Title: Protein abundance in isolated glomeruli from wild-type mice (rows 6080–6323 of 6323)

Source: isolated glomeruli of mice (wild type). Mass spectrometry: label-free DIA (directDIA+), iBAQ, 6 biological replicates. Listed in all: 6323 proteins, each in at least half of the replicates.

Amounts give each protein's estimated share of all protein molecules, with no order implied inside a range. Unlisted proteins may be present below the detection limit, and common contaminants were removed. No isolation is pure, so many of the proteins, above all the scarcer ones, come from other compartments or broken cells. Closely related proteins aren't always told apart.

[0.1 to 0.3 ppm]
Gene name	Protein name	Annotated in
Abca5	Cholesterol transporter ABCA5	Golgi and lysosome
Abcc4	ATP-binding cassette sub-family C member 4	basolateral cell membrane and apical cell membrane
Acsl3	Fatty acid CoA ligase Acsl3	mitochondrion and peroxisome
Acss3	Acyl-CoA synthetase short-chain family member 3, mitochondrial	mitochondrion
Adam22	Disintegrin and metalloproteinase domain-containing protein 22	cell membrane and cell projection
Adamts9	A disintegrin-like and metallopeptidase (reprolysin type) with thrombospondin type 1 motif, 9	
Adamtsl1	ADAMTS-like protein 1	secreted and extracellular space
Adamtsl4	ADAMTS-like protein 4	secreted and extracellular space
Adcy9	Adenylate cyclase type 9	cell membrane
Adnp2	Activity-dependent neuroprotector homeobox protein 2	nucleus
Aff1	AF4/FMR2 family member 1	nucleus
Agtpbp1	Cytosolic carboxypeptidase 1	cytoplasm and cytosol
Ankrd17	Ankyrin repeat domain-containing protein 17	cytoplasm and nucleus
Anks4b	Ankyrin repeat and SAM domain-containing protein 4B	cell projection and microvillus
Ap5z1	AP-5 complex subunit zeta-1	cytoplasm and nucleus
Apob	Apolipoprotein B-100	cytoplasm and secreted
Arfgef3	Brefeldin A-inhibited guanine nucleotide-exchange protein 3	cytoplasmic vesicle and secretory vesicle
Atxn7	Ataxin-7	nucleus and nucleolus
B9d1	B9 domain-containing protein 1	cytoplasm and cytoskeleton
Bms1	BMS1 homolog, ribosome assembly protein (Yeast)	
Brat1	Integrator complex assembly factor BRAT1	nucleus and cytoplasm
Cab39l	Calcium-binding protein 39-like	
Capn15	Calpain-15	
Capn7	Calpain-7	nucleus
Cbfa2t2	Protein CBFA2T2	nucleus
Cchcr1	Coiled-coil alpha-helical rod protein 1	cytoplasm and nucleus
Cenpc	Centromere protein C	nucleus and chromosome
Cep164	Centrosomal protein of 164 kDa	cytoplasm and cytoskeleton
Cep170b	Centrosomal protein of 170 kDa protein B	cytoplasm and cytoskeleton
Cep350	Centrosome-associated protein 350	cytoplasm and cytoskeleton
Cep68	Centrosomal protein of 68 kDa	cytoplasm and cytoskeleton
Cep85l	Centrosomal protein of 85 kDa-like	cytoplasm and cytoskeleton
Cfi	Complement factor I	secreted and extracellular space
Cgn	Cingulin	cell junction and tight junction
Chac2	Putative glutathione-specific gamma-glutamylcyclotransferase 2	cytoplasm and cytosol
Chil4	Chitinase-like protein 4	secreted and cytoplasm
Chst7	Carbohydrate sulfotransferase 7	Golgi
Cit	Citron Rho-interacting kinase	cytoplasm
Cramp1	Protein cramped-like	nucleus
Dapk2	Death-associated protein kinase 2	cytoplasm and cytoplasmic vesicle
Dcakd	Dephospho-CoA kinase domain-containing protein	
Dchs1	Protocadherin-16	cell membrane
Ddx59	Probable ATP-dependent RNA helicase DDX59	cytoplasm and nucleus
Dicer1	Endoribonuclease Dicer	cytoplasm
Dmxl1	DmX-like protein 1	
Dpyd	Dihydropyrimidine dehydrogenase [NADP(+)]	cytoplasm
Drosha	Ribonuclease 3	nucleus and nucleolus
Dse	Dermatan-sulfate epimerase	endoplasmic reticulum and Golgi
Evc	EvC complex member EVC	cell membrane and cytoplasm
Evc2	Limbin	cell membrane and cytoplasm
Ext2	Exostosin-2	Golgi and endoplasmic reticulum
F5	Coagulation factor V	secreted
Fam91a1	Protein FAM91A1	Golgi and cytoplasmic vesicle
Far1	Fatty acyl-CoA reductase 1	peroxisome
Fbh1	F-box DNA helicase 1	nucleus and chromosome
Frmd4b	FERM domain-containing protein 4B	cytoplasm and cytoskeleton
Fyb1	FYN-binding protein 1	cytoplasm and nucleus
Gcfc2	Intron Large complex component GCFC2	nucleus and nucleoplasm
Gpatch3	G patch domain-containing protein 3	nucleus and cytoplasm
Habp2	Factor VII-activating protease	secreted
Heatr5a	HEAT repeat-containing protein 5A	
Helb	DNA helicase B	nucleus and cytoplasm
Helz	Probable helicase with zinc finger domain	nucleus
Hspbp1	Hsp70-binding protein 1	
Ifi44	Interferon-induced protein 44	cytoplasm
Ift81	Intraflagellar transport protein 81 homolog	cell projection and cilium
Igkv12-41	Immunoglobulin kappa chain variable 12-41	
Igsf3	Immunoglobulin superfamily member 3	membrane
Iigp1	Interferon-inducible GTPase 1	cytoplasm and nucleus
Ino80b	INO80 complex subunit B	nucleus and nucleolus
Ino80d	INO80 complex subunit D	nucleus
Ints2	Integrator complex subunit 2	nucleus and cytoplasm
Ints4	Integrator complex subunit 4	nucleus and cytoplasm
Ipo11	Importin-11	cytoplasm and nucleus
Irs2	Insulin receptor substrate 2	cytoplasm and cytosol
Itpr2	Inositol 1,4,5-trisphosphate-gated calcium channel ITPR2	endoplasmic reticulum and cytoplasmic vesicle
Jag1	Protein jagged-1	membrane and cell membrane
Katnip	Katanin-interacting protein	cytoplasm and cytoskeleton
Kctd15	BTB/POZ domain-containing protein KCTD15	nucleus
Kdm2b	Lysine-specific demethylase 2B	nucleus and nucleolus
Kdm3a	Lysine-specific demethylase 3A	cytoplasm and nucleus
Kdm6a	Lysine-specific demethylase 6A	nucleus
Kif12	Kinesin-like protein KIF12	cytoplasm and cytoskeleton
Kif16b	Kinesin-like protein KIF16B	cytoplasm and cytoskeleton
Lactb	Serine beta-lactamase-like protein LACTB, mitochondrial	mitochondrion
Lamb3	Laminin subunit beta-3	secreted and extracellular space
Lhpp	Phospholysine phosphohistidine inorganic pyrophosphate phosphatase	cytoplasm and nucleus
Lig1	DNA ligase 1	nucleus
Lmf2	Lipase maturation factor 2	endoplasmic reticulum
Lyst	Lysosomal-trafficking regulator	cytoplasm
Lzts3	Leucine zipper putative tumor suppressor 3	synapse and postsynaptic density
Maea	E3 ubiquitin-protein transferase MAEA	cytoplasm and nucleus
Map3k20	Mitogen-activated protein kinase kinase kinase 20	cytoplasm and nucleus
Mcm3ap	Germinal-center associated nuclear protein	cytoplasm and nucleus
Med1	Mediator of RNA polymerase II transcription subunit 1	nucleus
Mgrn1	E3 ubiquitin-protein ligase MGRN1	early endosome and cytoplasm
Mmp2	72 kDa type IV collagenase	secreted and extracellular space
Mtmr14	Phosphatidylinositol-3,5-bisphosphate 3-phosphatase MTMR14	cytoplasm
Mtrf1	Peptide chain release factor 1, mitochondrial	mitochondrion
Myrip	Rab effector MyRIP	cytoplasm and perinuclear region
N4bp2l2	NEDD4-binding protein 2-like 2	
Nat8f1	N-acetyltransferase 8F1	membrane
Nbas	Neuroblastoma amplified sequence	
Ncoa6	Nuclear receptor coactivator 6	nucleus
Ncoa7	Nuclear receptor coactivator 7	nucleus
Nek4	Serine/threonine-protein kinase Nek4	cytoplasm and cell projection
Neu3	Sialidase-3	cell membrane and membrane
Notch2	Neurogenic locus notch homolog protein 2	cell membrane and nucleus
Nr1d1	Nuclear receptor subfamily 1 group D member 1	nucleus and cytoplasm
Nsun6	tRNA (cytosine(72)-C(5))-methyltransferase NSUN6	cytoplasm
Nt5c2	Cytosolic purine 5'-nucleotidase	cytoplasm and cytosol
Nup160	Nuclear pore complex protein Nup160	nucleus and nuclear pore complex
Obsl1	Obscurin-like protein 1	cytoplasm and perinuclear region
Oma1	Metalloendopeptidase OMA1, mitochondrial	mitochondrion
Orc3	Origin recognition complex subunit 3	nucleus and chromosome
Osmr	Oncostatin-M-specific receptor subunit beta	membrane
Pan2	PAN2-PAN3 deadenylation complex catalytic subunit Pan2	cytoplasm and p-body
Pde8b	High affinity cAMP-specific and IBMX-insensitive 3',5'-cyclic phosphodiesterase 8B	
Pex1	Peroxisomal ATPase PEX1	cytoplasm and cytosol
Pfkfb2	6-phosphofructo-2-kinase/fructose-2,6-bisphosphatase 2	
Phf12	PHD finger protein 12	nucleus
Phlpp1	PH domain leucine-rich repeat-containing protein phosphatase 1	cytoplasm and membrane
Pias1	E3 SUMO-protein ligase PIAS1	nucleus and pml body
Pick1	PRKCA-binding protein	cytoplasm and perinuclear region
Pik3cb	Phosphatidylinositol 4,5-bisphosphate 3-kinase catalytic subunit beta isoform	cytoplasm and nucleus
Pik3r6	Phosphoinositide 3-kinase regulatory subunit 6	cytoplasm and cell membrane
Plxna4	Plexin-A4	cell membrane
Pms1	PMS1 homolog 1, mismatch repair system component	
Ppp1r9a	Neurabin I	
Ptdss1	Phosphatidylserine synthase 1	endoplasmic reticulum
Ptprj	Receptor-type tyrosine-protein phosphatase eta	cell membrane and cell projection
Ralgapa2	Ral GTPase-activating protein subunit alpha-2	cytoplasm
Relb	Transcription factor RelB	nucleus and cytoplasm
Ripor2	Rho family-interacting cell polarization regulator 2	cytoplasm and cytoskeleton
Rmnd5a	E3 ubiquitin-protein ligase RMND5A	nucleus and nucleoplasm
Secisbp2	Selenocysteine insertion sequence-binding protein 2	cytoplasm and nucleus
Sema6d	Semaphorin-6D	cell membrane
Slc22a7	Solute carrier family 22 member 7	basolateral cell membrane and apical cell membrane
Slc39a6	Zinc transporter ZIP6	cell membrane and cell projection
Smad6	Mothers against decapentaplegic homolog 6	nucleus
Smarcad1	SWI/SNF-related matrix-associated actin-dependent regulator of chromatin subfamily A containing DEAD/H box 1	nucleus and chromosome
Smc2	Structural maintenance of chromosomes protein 2	nucleus and cytoplasm
Spta1	Spectrin alpha chain, erythrocytic 1	cytoplasm and cytoskeleton
Srebf2	Sterol regulatory element-binding protein 2	endoplasmic reticulum and Golgi
Ssh2	Protein phosphatase Slingshot homolog 2	cytoplasm and cytoskeleton
Svep1	Sushi, von Willebrand factor type A, EGF and pentraxin domain-containing protein 1	secreted and nucleus
Synj2	Synaptojanin-2	cytoplasm and cell membrane
Taf5l	TAF5-like RNA polymerase II p300/CBP-associated factor-associated factor 65 kDa subunit 5L	nucleus
Tep1	Telomerase protein component 1	nucleus and chromosome
Tex2	Testis-expressed protein 2	endoplasmic reticulum and nucleus
Thsd1	Thrombospondin type-1 domain-containing protein 1	endosome membrane and cell junction
Tnrc18	Trinucleotide repeat-containing gene 18 protein	
Tnxb	Tenascin XB	
Top1mt	DNA topoisomerase I, mitochondrial	mitochondrion
Traf3	TNF receptor-associated factor 3	cytoplasm and endosome
Traf5	TNF receptor-associated factor 5	cytoplasm and cytosol
Tro	Tro protein	
Trub1	Pseudouridylate synthase TRUB1	nucleus and cytoplasm
Ttc5	Tetratricopeptide repeat protein 5	nucleus and cytoplasm
Ttn	Titin	cytoplasm and nucleus
Ttyh3	Protein tweety homolog 3	cell membrane
Ubash3b	Ubiquitin-associated and SH3 domain-containing protein B	cytoplasm and nucleus
Ubn2	Ubinuclein-2	
Uhrf1bp1	UHRF1 (ICBP90) binding protein 1	
Utp20	Small subunit processome component 20 homolog	nucleus and nucleolus
Vill	Villin-like protein	
Washc4	WASH complex subunit 4	early endosome
Wdr43	WD repeat-containing protein 43	nucleus and nucleolus
Wdr59	GATOR2 complex protein WDR59	lysosome
Zbed6	Zinc finger BED domain-containing protein 6	nucleus and nucleolus
Zbtb1	Zinc finger and BTB domain-containing protein 1	nucleus and nucleoplasm
Zcchc2	Zinc finger CCHC domain-containing protein 2	
Zfhx3	Zinc finger homeobox protein 3	nucleus and cytoplasm
Zfp407	Zinc finger protein 407	
Zfp646	Zinc finger protein 646	
Zfpm1	Zinc finger protein ZFPM1	nucleus
Zkscan1	Zinc finger protein with KRAB and SCAN domains 1	nucleus
Zxdc	Zinc finger protein ZXDC	nucleus

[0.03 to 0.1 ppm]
Gene	Name	Annotated in
Acot12	Acetyl-coenzyme A thioesterase	cytoplasm and cytosol
Akap11	A kinase (PRKA) anchor protein 11	
Aldh18a1	Delta-1-pyrroline-5-carboxylate synthase	mitochondrion
Angptl6	Angiopoietin-related protein 6	secreted
Cep192	Centrosomal protein 192	
Cntrl	Centriolin	cytoplasm and cytoskeleton
Dnah9	Dynein, axonemal, heavy chain 9	
Dync2h1	Cytoplasmic dynein 2 heavy chain 1	cytoplasm and cytoskeleton
E4f1	Transcription factor E4F1	nucleus and nucleoplasm
Fancl	E3 ubiquitin-protein ligase FANCL	cytoplasm and nucleus
Fbrsl1	Fibrosin-like 1	
Gvin1	Interferon-induced very large GTPase 1	cytoplasm and cytosol
Hivep1	Zinc finger protein 40	nucleus
Ift172	Intraflagellar transport protein 172 homolog	cell projection and cilium
Kazn	Kazrin	cell junction and nucleus
Kif15	Kinesin-like protein KIF15	cytoplasm and cytoskeleton
Klhdc7a	Kelch domain-containing protein 7A	membrane
Lmtk2	Serine/threonine-protein kinase LMTK2	membrane
Mb	Myoglobin	cytoplasm and sarcoplasm
Mdn1	Midasin	
Med13	Mediator of RNA polymerase II transcription subunit 13	nucleus
Mki67	Proliferation marker protein Ki-67	chromosome and nucleus
Mms19	MMS19 nucleotide excision repair protein homolog	nucleus and cytoplasm
Myo10	Unconventional myosin-X	cytoplasm and cytosol
Myom2	Myomesin 2	
Nek1	Serine/threonine-protein kinase Nek1	nucleus and cytoplasm
Nexn	Nexilin	cytoplasm and cytoskeleton
Nf1	Neurofibromin	nucleus and nucleolus
Npc1	NPC intracellular cholesterol transporter 1	late endosome membrane and lysosome
Ntn1	Netrin-1	secreted and cytoplasm
Oxnad1	Oxidoreductase NAD-binding domain-containing protein 1	
Parp2	Poly [ADP-ribose] polymerase 2	nucleus and chromosome
Pdgfc	Platelet-derived growth factor C	cytoplasm and cytosol
Pex6	Peroxisomal ATPase PEX6	cytoplasm and cytosol
Pik3cd	Phosphatidylinositol 4,5-bisphosphate 3-kinase catalytic subunit delta isoform	cytoplasm
Poli	DNA polymerase iota	nucleus
Polr1a	DNA-directed RNA polymerase I subunit RPA1	nucleus and nucleolus
Ppip5k1	Inositol hexakisphosphate and diphosphoinositol-pentakisphosphate kinase 1	cytoplasm and cytosol
Prdm15	PR domain zinc finger protein 15	nucleus
Prkn	E3 ubiquitin-protein ligase parkin	cytoplasm and cytosol
Prx	Periaxin	cell membrane and cell junction
Rapgef6	Rap guanine nucleotide exchange factor (GEF) 6	
Sar1b	Small COPII coat GTPase SAR1B	endoplasmic reticulum and Golgi
Sdk2	Protein sidekick-2	cell membrane and synapse
Serpind1	Heparin cofactor 2	
Smc4	Structural maintenance of chromosomes protein 4	nucleus and cytoplasm
Tesk1	Dual specificity testis-specific protein kinase 1	cytoplasm and perinuclear region
Trak2	Trafficking protein, kinesin binding 2	
Ulk1	Serine/threonine-protein kinase ULK1	cytoplasm and cytosol
Ush1c	Harmonin	cytoplasm and cytosol
Usp34	Ubiquitin carboxyl-terminal hydrolase 34	
Xylt2	Xylosyltransferase 2	Golgi and secreted
Zfp105	Zinc finger protein 105	
Zfp715	Zinc finger protein 715	
Znf106	Zinc finger protein 106	nucleus and nucleolus

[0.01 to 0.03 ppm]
Gene	Protein	Annotated in
Dop1b	Protein DOP1B	early endosome membrane and Golgi
Kansl1l	KAT8 regulatory NSL complex subunit 1-like protein	
Myo7b	Unconventional myosin-VIIb	cytoplasm and cytoskeleton
Nuak1	NUAK family SNF1-like kinase 1	nucleus and cytoplasm
Szt2	KICSTOR complex protein SZT2	lysosome and peroxisome
Usp32	Ubiquitin carboxyl-terminal hydrolase 32	Golgi
Vps13a	Intermembrane lipid transfer protein VPS13A	mitochondrion and endoplasmic reticulum
Zcchc7	Zinc finger CCHC domain-containing protein 7	nucleus and nucleolus

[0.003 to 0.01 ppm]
Gene name	Name	Annotated in
Col6a4	Collagen alpha-4(VI) chain	secreted and extracellular space
Disp1	Protein dispatched homolog 1	membrane
Yars2	Tyrosine--tRNA ligase, mitochondrial	mitochondrion